Effect of the DHODH inhibitor BAY 2402234 on metabolites of human HOG glioma cells expressing IDH1 R132H

HOG glioma cells engineered to express the IDH1 R132H mutant were treated for 24 hours with 10 nM BAY 2402234 or with DMSO. The mutant enzyme produces the oncometabolite 2-hydroxyglutarate. BAY 2402234 inhibits dihydroorotate dehydrogenase, which converts dihydroorotate to orotate in de novo pyrimidine synthesis.

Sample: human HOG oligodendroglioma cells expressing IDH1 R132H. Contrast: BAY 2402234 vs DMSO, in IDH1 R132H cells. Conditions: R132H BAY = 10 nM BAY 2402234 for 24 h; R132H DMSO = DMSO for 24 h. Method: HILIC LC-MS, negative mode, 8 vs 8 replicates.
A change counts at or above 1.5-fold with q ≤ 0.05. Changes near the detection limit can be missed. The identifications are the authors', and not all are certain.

Of 174 compounds compared, 21 were higher and 34 lower in “R132H BAY” than in “R132H DMSO”.

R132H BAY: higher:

| Compound | Fold change | q |
| --- | --- | --- |
| Dihydroorotic acid | 620x | 8e-15 |
| Ureidosuccinic acid | 100x | 2e-19 |
| Deoxyinosine | 9.7x | 8e-10 |
| Pyruvic acid | 5.1x | 2e-14 |
| Aspartic acid | 4.6x | 2e-12 |
| dTDP-glucose | 4.1x | 2e-05 |
| N-Acetylhexosamine phosphate | 4x | 2e-06 |
| myo-Inositol | 2.8x | 3e-09 |
| dATP | 2.4x | 0.03 |
| 2-Oxoadipic acid | 2.2x | 0.002 |
| dIDP | 2x | 0.0002 |
| Deoxyribose | 1.9x | 0.0002 |
| Ophthalmic acid | 1.9x | 0.001 |
| UDP-N-acetylglucosamine | 1.7x | 7e-05 |
| Indoleacetaldehyde | 1.7x | 0.001 |
| Pentose | 1.7x | 0.0008 |
| Glucosamine 6-phosphate | 1.6x | 0.02 |
| Glycerophosphoethanolamine | 1.6x | 0.0004 |
| N-Acetylhexosamine sulfate | 1.6x | 0.03 |
| Fumaric acid | 1.6x | 9e-05 |
| 4-Pyridoxic acid | 1.5x | 0.01 |

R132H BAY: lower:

| Metabolite | Fold change | q |
| --- | --- | --- |
| UTP | 17x | 7e-11 |
| UDP | 12x | 4e-12 |
| dTTP | 10x | 2e-07 |
| TMP | 7.3x | 1e-05 |
| Cysteinesulfinic acid | 5.6x | 8e-08 |
| 2-Mannosyl-3-phosphoglycerate | 5.3x | 0.0002 |
| UDP-glucose | 5.1x | 1e-09 |
| IMP | 4.6x | 0.0002 |
| Xanthosine monophosphate | 4.5x | 0.0003 |
| Galactaric acid | 4.4x | 0.006 |
| N-Acetylasparagine | 3.3x | 2e-08 |
| N-Acetylcysteine | 3.2x | 3e-09 |
| UMP | 3x | 8e-08 |
| trans-Aconitic acid | 2.5x | 1e-05 |
| Hydroxyphenyllactic acid | 2.2x | 2e-08 |
| Glucuronolactone | 2.2x | 0.0007 |
| dCDP | 2.2x | 0.0006 |
| Fructose 1,6-bisphosphate | 2.1x | 0.002 |
| 3-(2-Hydroxyphenyl)propanoic acid | 2x | 2e-05 |
| Hexitol | 1.9x | 1e-07 |
| Citric acid or Isocitric acid | 1.9x | 0.002 |
| N-Acetylmethionine | 1.8x | 5e-07 |
| dCTP | 1.8x | 0.001 |
| Glutaric acid | 1.7x | 1e-05 |
| FA 6:0;O | 1.7x | 4e-05 |
| Sedoheptulose 7-phosphate | 1.7x | 0.0009 |
| Dihydroxyacetone phosphate | 1.7x | 0.005 |
| N-Acetylserine | 1.7x | 7e-06 |
| Glu-Glu | 1.7x | 0.002 |
| Uridine | 1.6x | 0.008 |
| Fructose 6-phosphate | 1.6x | 0.004 |
| 4-Hydroxyphenylpyruvic acid | 1.5x | 0.01 |
| Pentose 5-phosphate | 1.5x | 0.004 |
| N-Acetylalanine | 1.5x | 0.0002 |

Dihydroorotic acid and ureidosuccinic acid, which lie upstream of the inhibited enzyme, accumulate several hundred-fold and about 100-fold respectively. Uridine and thymidine nucleotides such as UTP, UDP, UMP, TMP and dTTP are depleted.